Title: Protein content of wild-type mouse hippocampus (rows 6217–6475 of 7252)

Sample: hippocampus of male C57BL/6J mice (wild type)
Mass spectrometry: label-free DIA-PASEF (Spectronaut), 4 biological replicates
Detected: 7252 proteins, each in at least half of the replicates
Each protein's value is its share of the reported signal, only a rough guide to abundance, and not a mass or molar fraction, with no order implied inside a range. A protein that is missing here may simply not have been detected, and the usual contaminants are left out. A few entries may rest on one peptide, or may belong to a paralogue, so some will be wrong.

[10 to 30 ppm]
Abcb9 (ABC-type oligopeptide transporter ABCB9) [Q9JJ59]; Abcc1 (Multidrug resistance-associated protein 1) [O35379]; Ankrd50 (Ankyrin repeat domain 50) [F7BE84]; Ap1ar (Isoform of E9PYF7, Adaptor-related protein complex 1-associated regulatory protein) [A0A0G2JG85]; Ap4m1 (AP-4 complex subunit mu-1) [Q9JKC7]; Arap2 (Isoform of Q8BZ05, Arf-GAP with Rho-GAP domain, ANK repeat and PH domain-containing protein 2) [E9QP44]; Ark2n (Protein ARK2N) [Q8BH50]; B2m (Beta-2-microglobulin) [P01887]; B4gat1 (Beta-1,4-glucuronyltransferase 1) [Q8BWP8]; Bbs2 (BBSome complex member BBS2) [Q9CWF6]; Bloc1s5 (Biogenesis of lysosome-related organelles complex 1 subunit 5) [Q8R015]; Bmi1 (Polycomb complex protein BMI-1) [P25916]; Bmpr1a (Bone morphogenetic protein receptor type-1A) [P36895]; Casp1 (Caspase-1) [P29452]; Ccdc39 (Coiled-coil domain-containing protein 39) [Q9D5Y1]; Ccdc85c (Coiled-coil domain-containing protein 85C) [E9Q6B2]; Cdc42ep2 (Cdc42 effector protein 2) [Q8JZX9]; Cetn3 (Centrin-3) [O35648]; Chadl (Chondroadherin-like protein) [E9Q7T7]; Dph1 (2-(3-amino-3-carboxypropyl)histidine synthase subunit 1) [Q5NCQ5]; Dtd2 (D-aminoacyl-tRNA deacylase 2) [Q8BHA3].
Dzip3 (E3 ubiquitin-protein ligase DZIP3) [Q7TPV2]; Eml6 (Echinoderm microtubule-associated protein-like 6) [Q5SQM0]; Eogt (EGF domain-specific O-linked N-acetylglucosamine transferase) [Q8BYW9]; Epb41l4b (Isoform of Q9JMC8, Band 4.1-like protein 4B) [A2ALK6]; Fam174a (Membrane protein FAM174A) [Q9D3L0]; Fbxo38 (F-box only protein 38) [Q8BMI0]; Frmpd4 (FERM and PDZ domain-containing protein 4) [A2AFR3]; Gabra3 (Gamma-aminobutyric acid receptor subunit alpha-3) [P26049]; Grid2ip (Delphilin) [Q0QWG9]; Grik2 (Glutamate receptor ionotropic, kainate 2) [P39087]; Grin3a (Glutamate receptor ionotropic, NMDA 3A) [A2AIR5]; Hcls1 (Hematopoietic lineage cell-specific protein) [P49710]; Ift25 (Intraflagellar transport protein 25 homolog) [Q9D6H2]; Igf2r (Cation-independent mannose-6-phosphate receptor) [Q07113]; Inpp4b (Isoform of Q6P1Y8, Type II inositol 3,4-bisphosphate 4-phosphatase) [E9PVM1]; Ints5 (Integrator complex subunit 5) [Q8CHT3]; Ints6 (Integrator complex subunit 6) [Q6PCM2]; Itga1 (Integrin alpha-1) [Q3V3R4]; Kctd5 (BTB/POZ domain-containing protein KCTD5) [Q8VC57]; Keap1 (Kelch-like ECH-associated protein 1) [Q9Z2X8]; Kiaa0319l (Dyslexia-associated protein KIAA0319-like protein) [Q8K135].
Kidins220 (Isoform of E9Q9B7, Kinase D-interacting substrate 220) [A0A1Y7VME9]; Klhl3 (Kelch-like protein 3) [E0CZ16]; Kndc1 (Kinase non-catalytic C-lobe domain-containing protein 1) [Q0KK55]; Lgals3 (Galectin-3) [P16110]; Lig3 (DNA ligase 3) [P97386]; Lmcd1 (LIM and cysteine-rich domains protein 1) [Q8VEE1]; Lpar1 (Lysophosphatidic acid receptor 1) [P61793]; Lsg1 (Large subunit GTPase 1 homolog) [Q3UM18]; Mcur1 (Mitochondrial calcium uniporter regulator 1) [Q9CXD6]; Meak7 (MTOR-associated protein MEAK7) [Q8K0P3]; Mrps30 (Large ribosomal subunit protein mL65) [Q9D0G0]; Mtif2 (Translation initiation factor IF-2, mitochondrial) [Q91YJ5]; Mtm1 (Myotubularin) [Q9Z2C5]; Mtres1 (Mitochondrial transcription rescue factor 1) [Q9CQF4]; Ncor2 (Isoform of Q9WU42, Nuclear receptor corepressor 2) [F8VQL9]; Nek4 (Serine/threonine-protein kinase Nek4) [Q9Z1J2]; Neu3 (Sialidase-3) [Q9JMH7]; Nfx1 (Transcriptional repressor NF-X1) [B1AY10]; Npr1 (Atrial natriuretic peptide receptor 1) [P18293]; Nup50 (Nuclear pore complex protein Nup50) [Q9JIH2]; Ogfod2 (2-oxoglutarate and iron-dependent oxygenase domain-containing protein 2) [Q9CQ04].
Osbpl11 (Oxysterol-binding protein-related protein 11) [Q8CI95]; Polr2j (DNA-directed RNA polymerase II subunit RPB11) [O08740]; Pon1 (Serum paraoxonase/arylesterase 1) [P52430]; Ppp4r3a (Serine/threonine-protein phosphatase 4 regulatory subunit 3A) [Q6P2K6]; Prox1 (Prospero homeobox protein 1) [P48437]; Psen1 (Presenilin-1) [P49769]; Psmg3 (Proteasome assembly chaperone 3) [Q9CZH3]; Rab27a (Ras-related protein Rab-27A) [Q9ERI2]; Rangrf (Ran guanine nucleotide release factor) [Q9JIB0]; Rasa2 (Ras GTPase-activating protein 2) [P58069]; Rbm15b (Putative RNA-binding protein 15B) [Q6PHZ5]; Rc3h2 (Roquin-2) [P0C090]; Rngtt (mRNA-capping enzyme) [O55236]; Rpe (Ribulose-phosphate 3-epimerase) [Q8VEE0]; Satb1 (DNA-binding protein SATB1) [Q60611]; Sdk2 (Protein sidekick-2) [Q6V4S5]; Sema6d (Semaphorin-6D) [Q76KF0]; Serpina3n (Isoform of Q91WP6, Serine (Or cysteine) peptidase inhibitor, clade A, member 3N, isoform CRA_a) [G3X8T9]; Sfr1 (Swi5-dependent recombination DNA repair protein 1 homolog) [Q8BP27]; Slc7a1 (High affinity cationic amino acid transporter 1) [Q09143]; Sltm (SAFB-like transcription modulator) [Q8CH25].
Smg1 (Serine/threonine-protein kinase SMG1) [Q8BKX6]; Spag7 (Sperm-associated antigen 7) [Q7TNE3]; Sppl2b (Signal peptide peptidase-like 2B) [Q3TD49]; Ssh2 (Protein phosphatase Slingshot homolog 2) [Q5SW75]; St3gal5 (Lactosylceramide alpha-2,3-sialyltransferase) [O88829]; Stx3 (Syntaxin-3) [Q64704]; Tfeb (Transcription factor EB) [Q9R210]; Tgoln1 (Trans-Golgi network integral membrane protein 1) [Q62313]; Tmem163 (Transmembrane protein 163) [Q8C996]; Tmem200a (Transmembrane protein 200A) [Q8C817]; Tmem231 (Transmembrane protein 231) [Q3U284]; Tmem69 (Transmembrane protein 69) [Q3KQJ0]; Tmppe (Transmembrane protein with metallophosphoesterase domain) [D3Z286]; Tram1 (Translocating chain-associated membrane protein 1) [Q91V04]; Trim33 (E3 ubiquitin-protein ligase TRIM33) [Q99PP7]; Ttc5 (Tetratricopeptide repeat protein 5) [Q99LG4]; Tut7 (Terminal uridylyltransferase 7) [Q5BLK4]; Unk (RING finger protein unkempt homolog) [Q8BL48]; Use1 (Vesicle transport protein USE1) [Q9CQ56]; Vstm2b (V-set and transmembrane domain-containing protein 2B) [Q9JME9]; Wdr73 (Integrator complex assembly factor WDR73) [Q9CWR1].
Xrcc6 (X-ray repair cross-complementing protein 6) [P23475]; Xylb (Xylulose kinase) [Q3TNA1]; Ybx3 (Y-box-binding protein 3) [Q9JKB3]; Yif1a (Protein YIF1A) [Q91XB7]; Zc3h18 (Zinc finger CCCH domain-containing protein 18) [Q0P678].

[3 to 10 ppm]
1500009L16Rik (Overexpressed in colon carcinoma 1 protein homolog) [P0C913]; Abtb3 (Ankyrin repeat- and BTB/POZ domain-containing protein 3) [Q6GQW0]; Acad12 (Acyl-Coenzyme A dehydrogenase family, member 12) [D3Z7X0]; Agbl4 (Cytosolic carboxypeptidase 6) [Q09LZ8]; Ahctf1 (Protein ELYS) [Q8CJF7]; Amot (Angiomotin) [Q8VHG2]; Ankib1 (Ankyrin repeat and IBR domain-containing protein 1) [Q6ZPS6]; Ankrd27 (Ankyrin repeat domain-containing protein 27) [Q3UMR0]; Apoc3 (Apolipoprotein C-III) [P33622]; Arhgap25 (Rho GTPase-activating protein 25) [Q8BYW1]; Arhgap33 (Rho GTPase-activating protein 33) [Q80YF9]; Arhgef10 (Rho guanine nucleotide exchange factor 10) [Q8C033]; Armcx4 (Armadillo repeat-containing, X-linked 4) [E9PWM3]; Arnt2 (Aryl hydrocarbon receptor nuclear translocator 2) [Q61324]; Atn1 (Atrophin-1) [O35126]; Atp11b (Phospholipid-transporting ATPase IF) [Q6DFW5]; B630019K06Rik (RIKEN cDNA B630019K06 gene) [Q7TNS5]; Bgn (Biglycan) [P28653]; Brd2 (Bromodomain-containing protein 2) [Q7JJ13]; Cabp1 (Isoform of Q9JLK7, Calcium-binding protein 1) [D3Z1M4]; Cacna1i (Voltage-dependent T-type calcium channel subunit alpha) [E9Q7P2]; Cast (Calpastatin) [P51125]; Cavin2 (Caveolae-associated protein 2) [Q63918]; Cbfb (Core-binding factor subunit beta) [Q08024]; Cbr2 (Carbonyl reductase [NADPH] 2) [P08074]; Ccdc50 (Coiled-coil domain-containing protein 50) [Q810U5]; Cep97 (Centrosomal protein of 97 kDa) [Q9CZ62].
Cers4 (Ceramide synthase 4) [Q9D6J1]; Cggbp1 (CGG triplet repeat-binding protein 1) [Q8BHG9]; Clmp (CXADR-like membrane protein) [Q8R373]; Coq8b (Atypical kinase COQ8B, mitochondrial) [Q566J8]; Cox19 (Cytochrome c oxidase assembly protein COX19) [Q8K0C8]; Cracd (Capping protein-inhibiting regulator of actin dynamics) [Q5PR69]; Csf1r (Macrophage colony-stimulating factor 1 receptor) [P09581]; Csrp2 (Cysteine and glycine-rich protein 2) [P97314]; Cstpp1 (Centriolar satellite-associated tubulin polyglutamylase complex regulator 1) [Q8BHR8]; Cutc (Copper homeostasis protein cutC homolog) [Q9D8X1]; Dab2 (Disabled homolog 2) [P98078]; Dnajc12 (DnaJ homolog subfamily C member 12) [Q9R022]; Dnajc9 (DnaJ homolog subfamily C member 9) [Q91WN1]; Dop1a (Protein DOP1A) [Q8BL99]; Dop1b (Protein DOP1B) [Q3UHQ6]; Dync2i2 (Cytoplasmic dynein 2 intermediate chain 2) [Q5U4F6]; Eif4enif1 (Eukaryotic translation initiation factor 4E transporter) [Q9EST3]; Epha7 (Ephrin type-A receptor 7) [Q61772]; Ephb6 (Ephrin type-B receptor 6) [O08644]; F11r (Junctional adhesion molecule A) [O88792]; Fa2h (Fatty acid 2-hydroxylase) [Q5MPP0]; Ferry3 (FERRY endosomal RAB5 effector complex subunit 3) [Q91YN0]; Fgd4 (FYVE, RhoGEF and PH domain-containing protein 4) [Q91ZT5]; Flrt1 (Leucine-rich repeat transmembrane protein FLRT1) [Q6RKD8]; Gcc2 (GRIP and coiled-coil domain-containing protein 2) [Q8CHG3]; Gm42517 (Predicted gene 42517) [A0A1Y7VLQ2]; Gnl3 (Guanine nucleotide-binding protein-like 3) [Q8CI11].
Gnl3l (Guanine nucleotide-binding protein-like 3-like protein) [Q6PGG6]; Grb10 (Growth factor receptor-bound protein 10) [Q60760]; Grm8 (Metabotropic glutamate receptor 8) [P47743]; Guf1 (Translation factor Guf1, mitochondrial) [Q8C3X4]; H1-1 (Histone H1.1) [P43275]; Hddc3 (Guanosine-3',5'-bis(diphosphate) 3'-pyrophosphohydrolase MESH1) [Q9D114]; Hook1 (Protein Hook homolog 1) [Q8BIL5]; Ift140 (Intraflagellar transport protein 140 homolog) [E9PY46]; Il6st (Interleukin-6 receptor subunit beta) [Q00560]; Insr (Insulin receptor) [P15208]; Itih1 (Inter-alpha-trypsin inhibitor heavy chain H1) [Q61702]; Jak2 (Tyrosine-protein kinase JAK2) [Q62120]; Kctd2 (Isoform of Q8CEZ0, BTB/POZ domain-containing protein KCTD2) [A2A9V9]; Kifc2 (Isoform of O08672, Kinesin-like protein) [G3X8Q6]; Klf13 (Krueppel-like factor 13) [Q9JJZ6]; Leo1 (RNA polymerase-associated protein LEO1) [Q5XJE5]; Lingo2 (Leucine-rich repeat and immunoglobulin-like domain-containing nogo receptor-interacting protein 2) [Q3URE9]; Map3k4 (Mitogen-activated protein kinase kinase kinase 4) [O08648]; Map3k7 (Mitogen-activated protein kinase kinase kinase 7) [Q62073]; Mcmbp (Mini-chromosome maintenance complex-binding protein) [Q8R3C0]; Med8 (Mediator of RNA polymerase II transcription subunit 8) [Q9D7W5]; Megf8 (Multiple epidermal growth factor-like domains protein 8) [P60882]; Metap1d (Methionine aminopeptidase 1D, mitochondrial) [Q9CPW9]; Mettl13 (eEF1A lysine and N-terminal methyltransferase) [Q91YR5]; Mrgbp (MRG/MORF4L-binding protein) [Q9DAT2]; Mrtfa (Myocardin-related transcription factor A) [Q8K4J6]; Mvd (Diphosphomevalonate decarboxylase) [Q99JF5].
Myadml2 (Myeloid-associated differentiation marker-like protein 2) [Q08AU7]; Nckap1l (Nck-associated protein 1-like) [Q8K1X4]; Ncoa2 (Nuclear receptor coactivator 2) [Q61026]; Nfkb1 (Nuclear factor NF-kappa-B p105 subunit) [P25799]; Ngb (Neuroglobin) [Q9ER97]; Nipal4 (Magnesium transporter NIPA4) [Q8BZF2]; Nol9 (Polynucleotide 5'-hydroxyl-kinase NOL9) [Q3TZX8]; Nr2f1 (COUP transcription factor 1) [Q60632]; Otud7a (OTU domain-containing protein 7A) [Q8R554]; Pagr1a (PAXIP1-associated glutamate-rich protein 1A) [Q99L02]; Pan3 (PAN2-PAN3 deadenylation complex subunit Pan3) [Q640Q5]; Pcdhgb6 (Isoform of Q91XW9, MCG133388, isoform CRA_n) [Q91XX4]; Pcyt1a (Choline-phosphate cytidylyltransferase A) [P49586]; Pdp2 ([Pyruvate dehydrogenase [acetyl-transferring]]-phosphatase 2, mitochondrial) [Q504M2]; Pds5a (Sister chromatid cohesion protein PDS5 homolog A) [Q6A026]; Peli1 (E3 ubiquitin-protein ligase pellino homolog 1) [Q8C669]; Pgm5 (Phosphoglucomutase-like protein 5) [Q8BZF8]; Phf20l1 (PHD finger protein 20-like protein 1) [Q8CCJ9]; Phospho2 (Pyridoxal phosphate phosphatase PHOSPHO2) [Q9D9M5]; Phyhd1 (Phytanoyl-CoA dioxygenase domain-containing protein 1) [Q9DB26]; Plcb4 (1-phosphatidylinositol 4,5-bisphosphate phosphodiesterase) [Q91UZ1]; Plekha7 (Pleckstrin homology domain-containing family A member 7) [Q3UIL6]; Polr2c (DNA-directed RNA polymerase II subunit RPB3) [P97760]; Ppp1r14b (Protein phosphatase 1 regulatory subunit 14B) [Q62084]; Ppp1r14c (Protein phosphatase 1 regulatory subunit 14C) [Q8R4S0]; Prkd1 (Serine/threonine-protein kinase D1) [Q62101]; Prorsd1 (Prolyl-tRNA synthetase associated domain-containing protein 1) [Q9D820].
Pus7 (Pseudouridylate synthase 7 homolog) [Q91VU7]; Q0VG49 (Uncharacterized protein C15orf61 homolog); Q9DAY5 (UPF0669 protein C6orf120 homolog); Ric8b (Chaperone Ric-8B) [Q80XE1]; Rint1 (RAD50-interacting protein 1) [Q8BZ36]; Riox1 (Ribosomal oxygenase 1) [Q9JJF3]; Rmdn1 (Regulator of microtubule dynamics protein 1) [Q9DCV4]; Rnf114 (E3 ubiquitin-protein ligase RNF114) [Q9ET26]; Rnf41 (E3 ubiquitin-protein ligase NRDP1) [Q8BH75]; Rtf1 (RNA polymerase-associated protein RTF1 homolog) [A2AQ19]; Samd4b (Protein Smaug homolog 2) [Q80XS6]; Sap18 (Histone deacetylase complex subunit SAP18) [O55128]; Sgsm2 (Small G protein signaling modulator 2) [Q80U12]; Shank3 (SH3 and multiple ankyrin repeat domains protein 3) [Q4ACU6]; Skic3 (Superkiller complex protein 3) [F8VPK0]; Slc25a33 (Solute carrier family 25 member 33) [Q3TZX3]; Slc7a2 (Cationic amino acid transporter 2) [P18581]; Smc6 (Structural maintenance of chromosomes protein 6) [Q924W5]; Snx10 (Sorting nexin-10) [Q9CWT3]; Snx16 (Sorting nexin-16) [Q8C080]; Sowahc (Ankyrin repeat domain-containing protein SOWAHC) [Q8C0J6]; Srpk1 (SRSF protein kinase 1) [O70551]; Stam2 (Signal transducing adapter molecule 2) [O88811]; Ston2 (Stonin-2) [Q8BZ60]; Sumf2 (Inactive C-alpha-formylglycine-generating enzyme 2) [Q8BPG6]; Tada3 (Transcriptional adapter 3) [Q8R0L9]; Tbc1d22b (TBC1 domain family, member 22B) [Q80VE5].
Tbc1d4 (TBC1 domain family member 4) [Q8BYJ6]; Tcof1 (Treacle protein) [O08784]; Thoc2 (THO complex subunit 2) [B1AZI6]; Tlnrd1 (Talin rod domain-containing protein 1) [Q9ERE8]; Tmed1 (Transmembrane emp24 domain-containing protein 1) [Q3V009]; Tmem108 (Transmembrane protein 108) [Q8BHE4]; Tmlhe (Trimethyllysine dioxygenase, mitochondrial) [Q91ZE0]; Trip6 (Thyroid receptor-interacting protein 6) [Q9Z1Y4]; Trit1 (tRNA dimethylallyltransferase) [Q80UN9]; Trmt1 (tRNA (guanine(26)-N(2))-dimethyltransferase) [Q3TX08]; Tyw5 (tRNA wybutosine-synthesizing protein 5) [A2RSX7]; Ubr5 (E3 ubiquitin-protein ligase UBR5) [Q80TP3]; Usf2 (Upstream stimulatory factor 2) [Q64705]; Xab2 (Pre-mRNA-splicing factor SYF1) [Q9DCD2].